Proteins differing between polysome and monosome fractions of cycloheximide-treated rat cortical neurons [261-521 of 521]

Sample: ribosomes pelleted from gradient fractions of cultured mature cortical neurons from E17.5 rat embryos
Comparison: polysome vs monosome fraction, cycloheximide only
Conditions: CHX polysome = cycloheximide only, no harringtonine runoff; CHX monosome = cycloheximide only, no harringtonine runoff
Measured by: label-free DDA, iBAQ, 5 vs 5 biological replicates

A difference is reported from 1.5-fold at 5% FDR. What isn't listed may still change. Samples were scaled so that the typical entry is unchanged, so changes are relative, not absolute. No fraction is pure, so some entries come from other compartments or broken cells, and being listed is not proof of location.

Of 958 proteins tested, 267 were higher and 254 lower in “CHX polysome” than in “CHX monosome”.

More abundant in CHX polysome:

| symbol | description | fold change | same direction in | q |
| --- | --- | --- | --- | --- |
| PNN | Pinin | 4.9x | 5/5 | 0.005 |
| CENPV | Centromere protein V | 4.9x | 5/5 | 0.0002 |
| RPL38 | Large ribosomal subunit protein eL38 | 4.9x | 5/5 | 0.0004 |
| PTBP1 | Polypyrimidine tract-binding protein 1 | 4.9x | 3/3 | 0.006 |
| RPL6 | Large ribosomal subunit protein eL6 | 4.9x | 5/5 | 2e-05 |
| FBL | rRNA 2'-O-methyltransferase fibrillarin | 4.8x | 3/3 | 0.01 |
| CHTOP | Chromatin target of PRMT1 protein | 4.8x | 3/3 | 0.02 |
| ZFR | Zinc finger RNA-binding protein | 4.7x | 4/4 | 0.002 |
| LSM8 | U6 snRNA-associated Sm-like protein LSm8 | 4.7x | 2/2 | 0.02 |
| UQCRC1 | Cytochrome b-c1 complex subunit 1, mitochondrial | 4.7x | 2/2 | 0.04 |
| PGK1/PGK2 | Phosphoglycerate kinase 1 | 4.7x | 4/4 | 0.007 |
| SRRM2 | Serine/arginine repetitive matrix protein 2 | 4.7x | 3/3 | 0.007 |
| SRSF7 | Serine/arginine-rich splicing factor 7 | 4.7x | 4/4 | 0.007 |
| NOP58 | Nucleolar protein 58 | 4.6x | 5/5 | 0.002 |
| SUB1 | Activated RNA polymerase II transcriptional coactivator p15 | 4.6x | 4/4 | 0.0003 |
| RBM8A | RNA-binding protein 8A | 4.5x | 5/5 | 3e-05 |
| TARDBP | TAR DNA-binding protein 43 | 4.5x | 5/5 | 0.0004 |
| CELF2 | CUGBP Elav-like family member 2 | 4.4x | 5/5 | 0.0002 |
| RPL13 | Large ribosomal subunit protein eL13 | 4.4x | 5/5 | 4e-05 |
| FAM120C | Constitutive coactivator of PPAR-gamma-like protein 2 | 4.4x | 5/5 | 0.009 |
| PEA15 | Astrocytic phosphoprotein PEA-15 | 4.4x | 3/3 | 0.005 |
| RPL10 | Large ribosomal subunit protein uL16 | 4.3x | 5/5 | 7e-05 |
| SUMO2/SUMO4/SUMO3 | Small ubiquitin-related modifier 2 | 4.3x | 3/3 | 0.006 |
| YTHDF2/YTHDF1/YTHDF3 | YTH domain-containing family protein 2 | 4.3x | 3/3 | 0.01 |
| MECP2 | Methyl-CpG-binding protein 2 | 4.3x | 3/3 | 0.03 |
| SYNGR1 | Synaptogyrin-1 | 4.3x | 2/2 | 0.007 |
| RPL35A | Large ribosomal subunit protein eL33 | 4.3x | 5/5 | 0.002 |
| TRA2A | Transformer-2 protein homolog alpha | 4.2x | 2/2 | 0.04 |
| SARNP | SAP domain-containing ribonucleoprotein | 4.2x | 5/5 | 0.005 |
| RPL21 | Large ribosomal subunit protein eL21 | 4.1x | 5/5 | 0.003 |
| EIF3G | Eukaryotic translation initiation factor 3 subunit G | 4.1x | 2/2 | 0.05 |
| MAGOH/MAGOHB | Protein mago nashi homolog | 4.1x | 5/5 | 0.0007 |
| ILF2 | Interleukin enhancer-binding factor 2 | 4x | 5/5 | 0.0001 |
| ACO2 | Aconitate hydratase, mitochondrial | 4x | 3/3 | 0.03 |
| DCX | Neuronal migration protein doublecortin | 4x | 3/3 | 0.01 |
| HSPA9 | Stress-70 protein, mitochondrial | 4x | 3/3 | 0.02 |
| RPL13A | Large ribosomal subunit protein uL13 | 4x | 5/5 | 0.0003 |
| RNPS1 | RNA-binding protein with serine-rich domain 1 | 4x | 5/5 | 0.0005 |
| RPLP1 | Large ribosomal subunit protein P1 | 3.9x | 5/5 | 0.0003 |
| SAP18 | Histone deacetylase complex subunit SAP18 | 3.9x | 4/4 | 0.003 |
| COPS3 | COP9 signalosome complex subunit 3 | 3.9x | 5/5 | 0.008 |
| SRSF4 | Serine/arginine-rich splicing factor 4 | 3.8x | 4/4 | 0.002 |
| RPL27 | Large ribosomal subunit protein eL27 | 3.8x | 4/5 | 0.004 |
| ELAVL1 | ELAV-like protein 1 | 3.8x | 4/4 | 0.002 |
| PPIG | Peptidyl-prolyl cis-trans isomerase G | 3.8x | 4/4 | 0.005 |
| EIF4A3 | Eukaryotic initiation factor 4A-III | 3.8x | 5/5 | 0.002 |
| ERH | Enhancer of rudimentary homolog | 3.8x | 5/5 | 0.0002 |
| SNRPB2 | U2 small nuclear ribonucleoprotein B'' | 3.8x | 4/4 | 0.006 |
| ILF3 | Interleukin enhancer-binding factor 3 | 3.8x | 5/5 | 0.0004 |
| CMPK1 | UMP-CMP kinase | 3.6x | 2/2 | 0.04 |
| SF3B2 | Splicing factor 3B subunit 2 | 3.6x | 4/5 | 0.03 |
| SRGAP3 | SLIT-ROBO Rho GTPase-activating protein 3 | 3.6x | 2/2 | 0.05 |
| RPL27A | Large ribosomal subunit protein uL15 | 3.6x | 4/5 | 0.02 |
| YARS1 | Tyrosine--tRNA ligase, cytoplasmic | 3.5x | 4/4 | 0.02 |
| SNRPA | U1 small nuclear ribonucleoprotein A | 3.5x | 3/3 | 0.007 |
| PRKRA | Interferon-inducible double-stranded RNA-dependent protein kinase activator A | 3.5x | 5/5 | 0.0006 |
| FSCN1 | Fascin | 3.4x | 4/4 | 0.009 |
| TOP2B | DNA topoisomerase 2-beta | 3.4x | 3/3 | 0.01 |
| MSI2 | RNA-binding protein Musashi homolog 2 | 3.4x | 2/2 | 0.04 |
| RPLP2 | Large ribosomal subunit protein P2 | 3.4x | 5/5 | 0.0007 |
| VDAC1 | Non-selective voltage-gated ion channel VDAC1 | 3.3x | 5/5 | 0.0001 |
| SRSF1 | Serine/arginine-rich splicing factor 1 | 3.3x | 5/5 | 0.0004 |
| HNRNPL | Heterogeneous nuclear ribonucleoprotein L | 3.3x | 5/5 | 0.0002 |
| PHF5A | PHD finger-like domain-containing protein 5A | 3.3x | 3/3 | 0.02 |
| CLASP1 | CLIP-associating protein 1 | 3.3x | 3/3 | 0.04 |
| VDAC2 | Non-selective voltage-gated ion channel VDAC2 | 3.3x | 5/5 | 0.0001 |
| RPL34 | Large ribosomal subunit protein eL34 | 3.2x | 4/5 | 0.04 |
| EIF2S2 | Eukaryotic translation initiation factor 2 subunit 2 | 3.2x | 4/4 | 0.01 |
| HNRNPF | Heterogeneous nuclear ribonucleoprotein F | 3.2x | 4/5 | 0.02 |
| GYS1 | Glycogen [starch] synthase, muscle | 3.2x | 4/5 | 0.04 |
| ARHGDIA | Rho GDP-dissociation inhibitor 1 | 3.2x | 3/3 | 0.02 |
| SNRPE | Small nuclear ribonucleoprotein E | 3.2x | 3/3 | 0.02 |
| SNRNP40 | U5 small nuclear ribonucleoprotein 40 kDa protein | 3.2x | 3/3 | 0.02 |
| AMPD3 | AMP deaminase 3 | 3.2x | 4/4 | 0.03 |
| ALYREF | THO complex subunit 4 | 3.2x | 4/5 | 0.006 |
| PCBP2/PCBP3 | Poly(rC)-binding protein 2 | 3.1x | 5/5 | 0.01 |
| HNRNPK | Heterogeneous nuclear ribonucleoprotein K | 3.1x | 5/5 | 0.0004 |
| VDAC3 | Non-selective voltage-gated ion channel VDAC3 | 3.1x | 5/5 | 0.0005 |
| LUC7L2 | Putative RNA-binding protein Luc7-like 2 | 3x | 3/3 | 0.02 |
| HNRNPH1 | Heterogeneous nuclear ribonucleoprotein H | 3x | 5/5 | 0.0005 |
| SSBP1 | Single-stranded DNA-binding protein, mitochondrial | 3x | 4/4 | 0.007 |
| TLN1 | Talin-1 | 3x | 3/3 | 0.03 |
| ACIN1 | Apoptotic chromatin condensation inducer in the nucleus | 3x | 5/5 | 0.006 |
| GDI1 | Rab GDP dissociation inhibitor alpha | 3x | 5/5 | 0.003 |
| DDX17 | Probable ATP-dependent RNA helicase DDX17 | 3x | 3/3 | 0.03 |
| RBM39 | RNA-binding protein 39 | 3x | 4/4 | 0.02 |
| NCL | Nucleolin | 3x | 5/5 | 0.001 |
| SYN1 | Synapsin-1 | 3x | 4/4 | 0.008 |
| SRSF6 | Serine/arginine-rich splicing factor 6 | 3x | 5/5 | 0.004 |
| TRA2B | Transformer-2 protein homolog beta | 2.9x | 5/5 | 0.004 |
| DHX30 | ATP-dependent RNA helicase DHX30 | 2.9x | 3/3 | 0.04 |
| BCLAF1 | Bcl-2-associated transcription factor 1 | 2.9x | 3/3 | 0.03 |
| CSNK2A1/CSNK2A3 | Casein kinase II subunit alpha | 2.8x | 4/5 | 0.009 |
| U2AF2 | Splicing factor U2AF 65 kDa subunit | 2.8x | 4/4 | 0.01 |
| UBA1 | Ubiquitin-like modifier-activating enzyme 1 | 2.8x | 4/4 | 0.01 |
| DSTN | Destrin | 2.7x | 3/3 | 0.02 |
| SNRPN/SNRPB | Small nuclear ribonucleoprotein-associated protein N | 2.7x | 4/4 | 0.01 |
| SF3B3 | Splicing factor 3B subunit 3 | 2.7x | 5/5 | 0.008 |
| SF3A1 | Splicing factor 3A subunit 1 | 2.7x | 5/5 | 0.006 |
| SF3B1 | Splicing factor 3B subunit 1 | 2.7x | 4/5 | 0.02 |
| HNRNPR | Heterogeneous nuclear ribonucleoprotein R | 2.6x | 5/5 | 0.002 |
| RAN | GTP-binding nuclear protein Ran | 2.6x | 4/4 | 0.03 |
| MAPT | Microtubule-associated protein tau | 2.6x | 5/5 | 0.01 |
| USP5 | Ubiquitin carboxyl-terminal hydrolase 5 | 2.5x | 3/3 | 0.04 |
| U2AF1/U2AF1L4 | Splicing factor U2AF 35 kDa subunit | 2.5x | 4/4 | 0.02 |
| DHX9 | ATP-dependent RNA helicase A | 2.5x | 5/5 | 0.002 |
| RPS27A/UBC | Ubiquitin-ribosomal protein eS31 fusion protein | 2.5x | 5/5 | 0.0003 |
| ARGLU1 | Arginine and glutamate-rich protein 1 | 2.4x | 3/3 | 0.03 |
| AARS1 | Alanine--tRNA ligase, cytoplasmic | 2.4x | 3/3 | 0.03 |
| SNRPD1 | Small nuclear ribonucleoprotein Sm D1 | 2.4x | 5/5 | 0.003 |
| SYT1 | Synaptotagmin-1 | 2.3x | 5/5 | 0.003 |
| EIF2S3/EIF2S3B | Eukaryotic translation initiation factor 2 subunit 3 | 2.3x | 4/4 | 0.04 |
| NACA | Nascent polypeptide-associated complex subunit alpha | 2.2x | 5/5 | 0.003 |
| RBM25 | RNA-binding protein 25 | 2.2x | 5/5 | 0.01 |
| GJA1 | Gap junction alpha-1 protein | 2.2x | 4/4 | 0.02 |
| PPIB | Peptidyl-prolyl cis-trans isomerase B | 2.2x | 4/4 | 0.04 |
| PRPF8 | Pre-mRNA-processing-splicing factor 8 | 2.2x | 5/5 | 0.02 |
| MYEF2 | Myelin expression factor 2 | 2.2x | 4/4 | 0.04 |
| SERPINE2 | Glia-derived nexin | 2.2x | 3/3 | 0.04 |
| SNRPD3 | Small nuclear ribonucleoprotein Sm D3 | 2.2x | 5/5 | 0.004 |
| GPC1 | Glypican-1 | 2.1x | 4/4 | 0.04 |
| HSPA5 | Endoplasmic reticulum chaperone BiP | 2.1x | 5/5 | 0.003 |
| PLEC | Plectin | 2.1x | 5/5 | 0.02 |
| SNRNP70 | U1 small nuclear ribonucleoprotein 70 kDa | 2.1x | 3/3 | 0.04 |
| LUC7L3 | Luc7-like protein 3 | 2x | 4/4 | 0.04 |
| PLD3 | 5'-3' exonuclease PLD3 | 1.9x | 5/5 | 0.02 |
| GYG1 | Glycogenin-1 | 1.9x | 3/3 | 0.02 |
| YWHAB | 14-3-3 protein beta/alpha | 1.9x | 5/5 | 0.04 |
| LMNB1 | Lamin-B1 | 1.8x | 4/5 | 0.05 |
| EFTUD2 | 116 kDa U5 small nuclear ribonucleoprotein component | 1.8x | 5/5 | 0.02 |
| RAB10 | Ras-related protein Rab-10 | 1.8x | 5/5 | 0.02 |
| CFL1 | Cofilin-1 | 1.8x | 4/5 | 0.03 |
| HSPA8 | Heat shock cognate 71 kDa protein | 1.6x | 5/5 | 0.02 |
| GFAP | Glial fibrillary acidic protein | 1.6x | 5/5 | 0.01 |
| DDX5 | Probable ATP-dependent RNA helicase DDX5 | 1.5x | 5/5 | 0.04 |
| VIM | Vimentin | 1.5x | 5/5 | 0.03 |

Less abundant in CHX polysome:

| gene name | protein | fold change | same direction in | q |
| --- | --- | --- | --- | --- |
| GABBR1 | Gamma-aminobutyric acid type B receptor subunit 1 | 3.7x | 3/3 | 0.02 |
| UBR4 | E3 ubiquitin-protein ligase UBR4 | 3.7x | 3/3 | 0.02 |
| ATP1A2 | Sodium/potassium-transporting ATPase subunit alpha-2 | 3.6x | 4/4 | 0.003 |
| LACTB | Serine beta-lactamase-like protein LACTB, mitochondrial | 3.6x | 4/4 | 0.01 |
| IGSF21 | Immunoglobulin superfamily member 21 | 3.6x | 3/3 | 0.01 |
| GRIN1 | Glutamate receptor ionotropic, NMDA 1 | 3.5x | 2/2 | 0.05 |
| NCAM1 | Neural cell adhesion molecule 1 | 3.5x | 5/5 | 0.0008 |
| ERLIN2 | Erlin-2 | 3.5x | 5/5 | 0.0003 |
| CDIPT | CDP-diacylglycerol--inositol 3-phosphatidyltransferase | 3.5x | 2/2 | 0.03 |
| ALDH2 | Aldehyde dehydrogenase, mitochondrial | 3.5x | 3/3 | 0.03 |
| COPB2 | Coatomer subunit beta' | 3.4x | 3/3 | 0.008 |
| L1CAM | Neural cell adhesion molecule L1 | 3.4x | 3/3 | 0.01 |
| CAMK2A | Calcium/calmodulin-dependent protein kinase type II subunit alpha | 3.4x | 5/5 | 0.002 |
| CXADR | Coxsackievirus and adenovirus receptor | 3.4x | 4/5 | 0.01 |
| LY6H | Lymphocyte antigen 6H | 3.3x | 2/2 | 0.04 |
| ATP1A3 | Sodium/potassium-transporting ATPase subunit alpha-3 | 3.3x | 5/5 | 0.0004 |
| ANK2 | Ankyrin-2 | 3.3x | 5/5 | 0.002 |
| LRP1 | Prolow-density lipoprotein receptor-related protein 1 | 3.3x | 4/4 | 0.01 |
| SLC25A12 | Electrogenic aspartate/glutamate antiporter SLC25A12, mitochondrial | 3.3x | 3/3 | 0.006 |
| CAP1 | Adenylyl cyclase-associated protein 1 | 3.3x | 4/4 | 0.003 |
| IPO5 | Importin-5 | 3.2x | 4/4 | 0.006 |
| ATP5F1B | ATP synthase F(1) complex subunit beta, mitochondrial | 3.2x | 5/5 | 0.0001 |
| SERPINH1 | Serpin H1 | 3.2x | 3/3 | 0.007 |
| CAMK2D | calcium/calmodulin-dependent protein kinase | 3.2x | 4/4 | 0.005 |
| ATP5F1C | ATP synthase F(1) complex subunit gamma, mitochondrial | 3.2x | 4/4 | 0.01 |
| CAMK2G | Calcium/calmodulin-dependent protein kinase type II subunit gamma | 3.2x | 4/4 | 0.009 |
| SMARCC2 | SWI/SNF complex subunit SMARCC2 | 3.2x | 3/3 | 0.04 |
| DPYSL2 | Dihydropyrimidinase-related protein 2 | 3.2x | 4/5 | 0.007 |
| RYR2 | Ryanodine receptor 2 | 3.2x | 4/4 | 0.02 |
| SPTBN1 | Spectrin beta chain, non-erythrocytic 1 | 3.2x | 5/5 | 0.002 |
| CCT2 | T-complex protein 1 subunit beta | 3.2x | 5/5 | 0.0005 |
| NSF | Vesicle-fusing ATPase | 3.2x | 4/4 | 0.002 |
| ERGIC1 | Endoplasmic reticulum-Golgi intermediate compartment protein 1 | 3.2x | 3/3 | 0.02 |
| DDOST | Dolichyl-diphosphooligosaccharide--protein glycosyltransferase 48 kDa subunit | 3.2x | 3/3 | 0.02 |
| COPA | Coatomer subunit alpha | 3.1x | 5/5 | 0.004 |
| DPYSL5 | Dihydropyrimidinase-related protein 5 | 3.1x | 4/4 | 0.002 |
| MAT2A | S-adenosylmethionine synthase isoform type-2 | 3.1x | 3/3 | 0.03 |
| RPN1 | Dolichyl-diphosphooligosaccharide--protein glycosyltransferase subunit 1 | 3.1x | 3/3 | 0.02 |
| ATAD3A/ATAD3C | ATPase family AAA domain-containing protein 3A | 3.1x | 3/3 | 0.02 |
| DBN1 | Drebrin | 3.1x | 5/5 | 0.0005 |
| DYNC1H1 | Cytoplasmic dynein 1 heavy chain 1 | 3x | 5/5 | 0.0009 |
| USP9X | Ubiquitin carboxyl-terminal hydrolase 9X | 3x | 5/5 | 0.01 |
| AQP4 | Aquaporin-4 | 3x | 5/5 | 0.003 |
| GIT1 | ARF GTPase-activating protein GIT1 | 3x | 3/3 | 0.03 |
| IGSF3 | Immunoglobulin superfamily member 3 | 3x | 3/3 | 0.03 |
| COPS4 | COP9 signalosome complex subunit 4 | 3x | 4/4 | 0.03 |
| DNAJA1 | DnaJ homolog subfamily A member 1 | 3x | 4/4 | 0.01 |
| BCKDK | Branched-chain alpha-ketoacid dehydrogenase kinase | 3x | 3/3 | 0.04 |
| CTNNB1 | Catenin beta-1 | 2.9x | 3/3 | 0.04 |
| NRXN1 | Neurexin-1 | 2.9x | 3/3 | 0.04 |
| GPM6A | Neuronal membrane glycoprotein M6-a | 2.9x | 5/5 | 0.0003 |
| CLTB | Clathrin light chain B | 2.9x | 3/3 | 0.01 |
| TUBA4A | Tubulin alpha-4A chain | 2.9x | 5/5 | 0.002 |
| CYFIP2 | Cytoplasmic FMR1-interacting protein 2 | 2.8x | 4/4 | 0.01 |
| HSP90B1 | Endoplasmin | 2.8x | 4/4 | 0.04 |
| COX5A | Cytochrome c oxidase subunit 5A, mitochondrial | 2.8x | 3/3 | 0.006 |
| LSAMP | Limbic system-associated membrane protein | 2.8x | 3/3 | 0.04 |
| ATP1B1 | Sodium/potassium-transporting ATPase subunit beta-1 | 2.7x | 5/5 | 0.001 |
| CAMK2B | Calcium/calmodulin-dependent protein kinase type II subunit beta | 2.7x | 5/5 | 0.0007 |
| QARS1 | Glutamine--tRNA ligase | 2.7x | 4/4 | 0.01 |
| ATP5F1A | ATP synthase F(1) complex subunit alpha, mitochondrial | 2.7x | 5/5 | 0.0002 |
| RTN1 | Reticulon-1 | 2.7x | 5/5 | 0.002 |
| SEPTIN9 | Septin-9 | 2.6x | 3/3 | 0.03 |
| SPTAN1 | Spectrin alpha chain, non-erythrocytic 1 | 2.6x | 5/5 | 0.002 |
| STOML2 | Stomatin-like protein 2, mitochondrial | 2.6x | 5/5 | 0.003 |
| VAPB | Vesicle-associated membrane protein-associated protein B/C | 2.6x | 3/3 | 0.02 |
| CAND1 | Cullin-associated NEDD8-dissociated protein 1 | 2.5x | 4/4 | 0.009 |
| ATP6V1H | V-type proton ATPase subunit H | 2.5x | 4/4 | 0.01 |
| VCP | Transitional endoplasmic reticulum ATPase | 2.5x | 5/5 | 0.005 |
| SSR1 | Translocon-associated protein subunit alpha | 2.5x | 3/3 | 0.03 |
| STX1A | Syntaxin-1A | 2.5x | 4/4 | 0.005 |
| DBT | Lipoamide acyltransferase component of branched-chain alpha-keto acid dehydrogenase complex, mitochondrial | 2.5x | 4/4 | 0.01 |
| H4C1 | Histone H4 | 2.5x | 5/5 | 0.002 |
| ATP6V1B2 | V-type proton ATPase subunit B, brain isoform | 2.5x | 5/5 | 0.0009 |
| TMED2 | Transmembrane emp24 domain-containing protein 2 | 2.4x | 3/3 | 0.03 |
| FASN | Fatty acid synthase | 2.4x | 5/5 | 0.005 |
| RTN3 | Reticulon-3 | 2.4x | 3/3 | 0.03 |
| SLC25A6 | ADP/ATP translocase 3 | 2.4x | 5/5 | 0.004 |
| HADHA | Trifunctional enzyme subunit alpha, mitochondrial | 2.3x | 4/4 | 0.03 |
| AP2A2 | AP-2 complex subunit alpha-2 | 2.3x | 4/4 | 0.02 |
| EEF1G | Elongation factor 1-gamma | 2.3x | 5/5 | 0.002 |
| ATP6V1A | V-type proton ATPase catalytic subunit A | 2.3x | 5/5 | 0.002 |
| PRDX1 | Peroxiredoxin-1 | 2.3x | 3/3 | 0.05 |
| CALM3/CALM2/CALM1 | Calmodulin-3 | 2.3x | 5/5 | 0.0009 |
| SARM1 | NAD(+) hydrolase SARM1 | 2.3x | 4/4 | 0.03 |
| TUBA1B | Tubulin alpha-1B chain | 2.3x | 4/4 | 0.04 |
| ARPC5L | Actin-related protein 2/3 complex subunit 5-like protein | 2.2x | 4/4 | 0.01 |
| VAMP2/VAMP3 | Vesicle-associated membrane protein 2 | 2.2x | 4/4 | 0.005 |
| HNRNPAB | Heterogeneous nuclear ribonucleoprotein A/B | 2.2x | 4/4 | 0.02 |
| CANX | Calnexin | 2.2x | 3/3 | 0.03 |
| TUBB4A | Tubulin beta-4A chain | 2.2x | 3/3 | 0.03 |
| STX1B | Syntaxin-1B | 2.2x | 4/4 | 0.02 |
| PPP3CA/PPP3CB | Protein phosphatase 3 catalytic subunit alpha | 2.1x | 3/3 | 0.05 |
| AP2B1 | AP-2 complex subunit beta | 2.1x | 5/5 | 0.005 |
| CLTC | Clathrin heavy chain 1 | 2.1x | 5/5 | 0.007 |
| RBBP4 | Histone-binding protein RBBP4 | 2.1x | 4/5 | 0.03 |
| ATP6V1D | V-type proton ATPase subunit D | 2.1x | 3/3 | 0.03 |
| NTM | Neurotrimin | 2.1x | 3/3 | 0.03 |
| EEF1D | Elongation factor 1-delta | 2.1x | 5/5 | 0.006 |
| AP2A1 | AP-2 complex subunit alpha-1 | 2x | 4/4 | 0.05 |
| PGRMC1 | Membrane-associated progesterone receptor component 1 | 2x | 4/4 | 0.02 |
| H3C15 | Histone H3.2 | 2x | 4/5 | 0.01 |
| SEPTIN7 | Septin-7 | 1.9x | 3/3 | 0.03 |
| SLC25A1 | Tricarboxylate transport protein, mitochondrial | 1.9x | 4/4 | 0.04 |
| RAB2A/RAB2B | Ras-related protein Rab-2A | 1.9x | 5/5 | 0.02 |
| CNTN1 | Contactin-1 | 1.9x | 5/5 | 0.02 |
| ARPC4 | Actin-related protein 2/3 complex subunit 4 | 1.9x | 4/5 | 0.02 |
| ATP6V1F | V-type proton ATPase subunit F | 1.8x | 4/4 | 0.04 |
| CAPZB | F-actin-capping protein subunit beta | 1.8x | 4/5 | 0.05 |
| SLC25A4 | ADP/ATP translocase 1 | 1.8x | 4/4 | 0.04 |
| RARS1 | Arginine--tRNA ligase, cytoplasmic | 1.8x | 5/5 | 0.02 |
| EIF3I | Eukaryotic translation initiation factor 3 subunit I | 1.8x | 4/4 | 0.04 |
| ATP6V0A1 | V-type proton ATPase 116 kDa subunit a 1 | 1.8x | 5/5 | 0.009 |
| GNG2 | Guanine nucleotide-binding protein G(I)/G(S)/G(O) subunit gamma-2 | 1.8x | 4/5 | 0.03 |
| MYO5A | Unconventional myosin-Va | 1.7x | 5/5 | 0.03 |
| CHCHD3 | MICOS complex subunit MIC19 | 1.7x | 5/5 | 0.02 |
| SLC25A5 | ADP/ATP translocase 2 | 1.7x | 5/5 | 0.03 |
| PHGDH | D-3-phosphoglycerate dehydrogenase | 1.7x | 4/4 | 0.04 |
| AIMP1 | Aminoacyl tRNA synthase complex-interacting multifunctional protein 1 | 1.7x | 5/5 | 0.03 |
| GNB1 | Guanine nucleotide-binding protein G(I)/G(S)/G(T) subunit beta-1 | 1.7x | 5/5 | 0.03 |
| ARPC1A | Actin-related protein 2/3 complex subunit 1A | 1.7x | 5/5 | 0.04 |
| IMMT | MICOS complex subunit MIC60 | 1.6x | 5/5 | 0.02 |
| AP2M1 | AP-2 complex subunit mu | 1.6x | 5/5 | 0.04 |
| ATP6V0D1 | V-type proton ATPase subunit d 1 | 1.6x | 5/5 | 0.02 |
| DARS1 | Aspartate--tRNA ligase, cytoplasmic | 1.5x | 5/5 | 0.04 |